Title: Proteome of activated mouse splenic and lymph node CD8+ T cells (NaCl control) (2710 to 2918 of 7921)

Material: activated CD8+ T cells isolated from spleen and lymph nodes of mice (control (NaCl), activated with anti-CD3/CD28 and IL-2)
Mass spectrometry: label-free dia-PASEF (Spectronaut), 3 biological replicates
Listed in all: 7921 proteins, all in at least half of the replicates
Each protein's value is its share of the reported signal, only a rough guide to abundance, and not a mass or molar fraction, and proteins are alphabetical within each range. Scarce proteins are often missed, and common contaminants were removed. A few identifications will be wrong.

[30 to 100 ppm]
gene,protein
Acot8,Acyl-coenzyme A thioesterase 8
Acsf3,"Malonate--CoA ligase ACSF3, mitochondrial"
Afg2a,ATPase family gene 2 protein homolog A
Agps,"Alkyldihydroxyacetonephosphate synthase, peroxisomal"
Ahcyl1,S-adenosylhomocysteine hydrolase-like protein 1
Akt1,RAC-alpha serine/threonine-protein kinase
Akt1s1,Proline-rich AKT1 substrate 1
Akt2,RAC-beta serine/threonine-protein kinase
Alcam,CD166 antigen
Anapc1,Anaphase-promoting complex subunit 1
Ankrd44,Serine/threonine-protein phosphatase 6 regulatory ankyrin repeat subunit B
Appl1,DCC-interacting protein 13-alpha
Arap1,"Arf-GAP with Rho-GAP domain, ANK repeat and PH domain-containing protein 1"
Ash2l,Set1/Ash2 histone methyltransferase complex subunit ASH2
Aspscr1,Tether containing UBX domain for GLUT4
Atad1,Outer mitochondrial transmembrane helix translocase
Atp1b1,Sodium/potassium-transporting ATPase subunit beta-1
Baiap2,BAR/IMD domain-containing adapter protein 2
Bcl2l13,Bcl-2-like protein 13
Bcl7c,B-cell CLL/lymphoma 7 protein family member C
Blm,RecQ-like DNA helicase BLM
Bpnt1,"3'(2'),5'-bisphosphate nucleotidase 1"
Btaf1,B-TFIID TATA-box-binding protein-associated factor 1
Ccdc47,PAT complex subunit CCDC47
Ccdc59,Thyroid transcription factor 1-associated protein 26
Ccdc88b,Coiled-coil domain-containing protein 88B
Ccna2,Cyclin-A2
Ccnh,Cyclin-H
Cd28,T-cell-specific surface glycoprotein CD28
Cdc16,Cell division cycle protein 16 homolog
Cdca8,Borealin
Cfap36,Cilia- and flagella-associated protein 36
Champ1,Chromosome alignment-maintaining phosphoprotein 1
Clptm1l,Lipid scramblase CLPTM1L
Cmas,N-acylneuraminate cytidylyltransferase
Cnot10,CCR4-NOT transcription complex subunit 10
Cnot2,CCR4-NOT transcription complex subunit 2
Coil,Coilin
Coro2a,Coronin-2A
Cox7a2,"Cytochrome c oxidase subunit 7A2, mitochondrial"
Ctu2,Cytoplasmic tRNA 2-thiolation protein 2
Cyfip1,Cytoplasmic FMR1-interacting protein 1
Dcaf8,DDB1- and CUL4-associated factor 8
Dctn3,Dynactin subunit 3
Dctn4,Dynactin subunit 4
Ddx49,Probable ATP-dependent RNA helicase DDX49
Dido1,Death-inducer obliterator 1
Dnmt3b,DNA (cytosine-5)-methyltransferase 3B
Dph6,Diphthine--ammonia ligase
Dus3l,tRNA-dihydrouridine(47) synthase
Eaf1,ELL-associated factor 1
Eno2,Gamma-enolase
Epc2,Enhancer of polycomb homolog 2
Erbin,Erbin
Eri1,3'-5' exoribonuclease 1
Exoc7,Exocyst complex component 7
Exoc8,Exocyst complex component 8
Eya3,Eyes absent homolog
Fam111a,Serine protease FAM111A
Fkbp5,Peptidyl-prolyl cis-trans isomerase FKBP5
Fntb,Protein farnesyltransferase subunit beta
Fto,Alpha-ketoglutarate-dependent dioxygenase FTO
Fxn,"Frataxin, mitochondrial"
Fyttd1,UAP56-interacting factor
Gale,UDP-glucose 4-epimerase
Gatd1,Glutamine amidotransferase-like class 1 domain-containing protein 1
Gemin6,Gem-associated protein 6
Ggct,Gamma-glutamylcyclotransferase
Git2,ARF GTPase-activating protein GIT2
Gng5,Guanine nucleotide-binding protein G(I)/G(S)/G(O) subunit gamma-5
Gpatch8,G patch domain-containing protein 8
Gskip,GSK3B-interacting protein
Gusb,Beta-glucuronidase
H2-Q7,"H-2 class I histocompatibility antigen, Q7 alpha chain"
Herc4,Probable E3 ubiquitin-protein ligase HERC4
Hmga1,High mobility group protein HMG-I/HMG-Y
Hmmr,Hyaluronan mediated motility receptor
Hspbap1,HSPB1-associated protein 1
Ifi30,Gamma-interferon-inducible lysosomal thiol reductase
Ifrd2,Interferon-related developmental regulator 2
Ino80e,INO80 complex subunit E
Inpp1,Inositol polyphosphate 1-phosphatase
Ints1,Integrator complex subunit 1
Ints6,Integrator complex subunit 6
Irf2bp1,Interferon regulatory factor 2-binding protein 1
Kif22,Kinesin-like protein KIF22
Lamtor1,Ragulator complex protein LAMTOR1
Lancl1,Glutathione S-transferase LANCL1
Lcmt1,Leucine carboxyl methyltransferase 1
Leo1,RNA polymerase-associated protein LEO1
Lin7c,Protein lin-7 homolog C
Lin9,Protein lin-9 homolog
Lnpk,Endoplasmic reticulum junction formation protein lunapark
Map2k1,Dual specificity mitogen-activated protein kinase kinase 1
Map2k3,Dual specificity mitogen-activated protein kinase kinase 3
Mapkapk3,MAP kinase-activated protein kinase 3
Mapre3,Microtubule-associated protein RP/EB family member 3
Med29,Mediator of RNA polymerase II transcription subunit 29
Mia2,Melanoma inhibitory activity protein 2
Mmtag2,Multiple myeloma tumor-associated protein 2 homolog
Mndal,Myeloid cell nuclear differentiation antigen-like protein
Mrpl24,Large ribosomal subunit protein uL24m
Mrpl27,Large ribosomal subunit protein bL27m
Mrps14,Small ribosomal subunit protein uS14m
Mtx2,Metaxin-2
Mvp,Major vault protein
Myd88,Myeloid differentiation primary response protein MyD88
Myh4,Myosin-4
Ncapg2,Condensin-2 complex subunit G2
Ncaph2,Condensin-2 complex subunit H2
Nck1,SH2/SH3 adapter protein Nck1
Ncoa3,Nuclear receptor coactivator
Ndufa7,NADH dehydrogenase [ubiquinone] 1 alpha subcomplex subunit 7
Ndufb3,NADH dehydrogenase [ubiquinone] 1 beta subcomplex subunit 3
Ndufs8,"NADH dehydrogenase [ubiquinone] iron-sulfur protein 8, mitochondrial"
Nemf,Ribosome quality control complex subunit NEMF
Nfat5,Nuclear factor of activated T-cells 5
Noa1,Nitric oxide-associated protein 1
Nol12,Nucleolar protein 12
Nomo1,BOS complex subunit NOMO1
Nsd2,Histone-lysine N-methyltransferase NSD2
Nt5c2,Cytosolic purine 5'-nucleotidase
Nt5c3a,Cytosolic 5'-nucleotidase 3A
Nudt16l1,Tudor-interacting repair regulator protein
Nupl2,Nucleoporin-like 2
Orc4,Origin recognition complex subunit 4
P4ha1,Prolyl 4-hydroxylase subunit alpha-1
Pacsin2,Protein kinase C and casein kinase substrate in neurons protein 2
Pgrmc1,Membrane-associated progesterone receptor component 1
Pik3r1,Phosphatidylinositol 3-kinase regulatory subunit alpha
Plp2,Proteolipid protein 2
Pmpcb,Mitochondrial-processing peptidase subunit beta
Pms1,"PMS1 homolog 1, mismatch repair system component"
Poglut1,Protein O-glucosyltransferase 1
Polb,DNA polymerase beta
Poldip2,Polymerase delta-interacting protein 2
Pole3,DNA polymerase epsilon subunit 3
Ppil3,Peptidyl-prolyl cis-trans isomerase-like 3
Prkab1,5'-AMP-activated protein kinase subunit beta-1
Prkch,Protein kinase C eta type
Ptpn11,Tyrosine-protein phosphatase non-receptor type 11
Pyhin1,Pyrin and HIN domain-containing protein 1
Qki,KH domain-containing RNA-binding protein QKI
Qrich1,Transcriptional regulator QRICH1
Rab18,Ras-related protein Rab-18
Rab3gap1,Rab3 GTPase-activating protein catalytic subunit
Rabggta,Geranylgeranyl transferase type-2 subunit alpha
Rabggtb,Geranylgeranyl transferase type-2 subunit beta
Rad50,DNA repair protein RAD50
Rapgef6,Rap guanine nucleotide exchange factor (GEF) 6
Rassf1,Ras association domain-containing protein 1
Rassf2,Ras association domain-containing protein 2
Rbm45,RNA-binding protein 45
Rbmx2,"RNA-binding motif protein, X-linked 2"
Rcn1,Reticulocalbin-1
Rgs10,Regulator of G-protein signaling 10
Rif1,Telomere-associated protein RIF1
Rmdn3,Regulator of microtubule dynamics protein 3
Rprd2,Regulation of nuclear pre-mRNA domain-containing protein 2
Rtf1,RNA polymerase-associated protein RTF1 homolog
Scyl2,SCY1-like protein 2
Sec61b,Protein transport protein Sec61 subunit beta
Sfxn3,Sideroflexin-3
Sgpl1,Sphingosine-1-phosphate lyase 1
Sirt1,NAD-dependent protein deacetylase sirtuin-1
Skic2,Superkiller complex protein 2
Slc25a22,Mitochondrial glutamate carrier 1
Slc29a1,Equilibrative nucleoside transporter 1
Smap1,Stromal membrane-associated protein 1
Smarcd1,SWI/SNF-related matrix-associated actin-dependent regulator of chromatin subfamily D member 1
Spart,Spartin
Spc25,Kinetochore protein Spc25
Spcs1,Signal peptidase complex subunit 1
Spen,Msx2-interacting protein
Srpra,Signal recognition particle receptor subunit alpha
Ssr3,Translocon-associated protein subunit gamma
Stam2,Signal transducing adapter molecule 2
Stambpl1,AMSH-like protease
Stx12,Syntaxin-12
Svil,Supervillin
Taf4,TATA-box-binding protein-associated factor 4
Tagap,T-cell activation Rho GTPase-activating protein
Tap2,Antigen peptide transporter 2
Tbc1d1,TBC1 domain family member 1
Tdp1,Tyrosyl-DNA phosphodiesterase 1
Tgm2,Protein-glutamine gamma-glutamyltransferase 2
Timm23,Mitochondrial import inner membrane translocase subunit Tim23
Tmem263,Transmembrane protein 263
Tmx1,Thioredoxin-related transmembrane protein 1
Toe1,Target of EGR1 protein 1
Tp53rkb,EKC/KEOPS complex subunit Tp53rkb
Tradd,Tumor necrosis factor receptor type 1-associated DEATH domain protein
Traf3ip3,TRAF3-interacting JNK-activating modulator
Trim33,E3 ubiquitin-protein ligase TRIM33
Trmt10a,tRNA methyltransferase 10 homolog A
Trrap,Transformation/transcription domain-associated protein
Tubgcp3,Gamma-tubulin complex component 3
Ubxn1,UBX domain-containing protein 1
Ubxn6,UBX domain-containing protein 6
Ugp2,UTP--glucose-1-phosphate uridylyltransferase
Uimc1,BRCA1-A complex subunit RAP80
Uqcc2,Ubiquinol-cytochrome c reductase complex assembly factor 2
Usp16,Ubiquitin carboxyl-terminal hydrolase 16
Washc2,WASH complex subunit 2
Wiz,Protein Wiz
Wwp1,NEDD4-like E3 ubiquitin-protein ligase WWP1
Zc3h18,Zinc finger CCCH domain-containing protein 18
Zcchc10,Zinc finger CCHC domain-containing protein 10
Znhit3,Zinc finger HIT domain-containing protein 3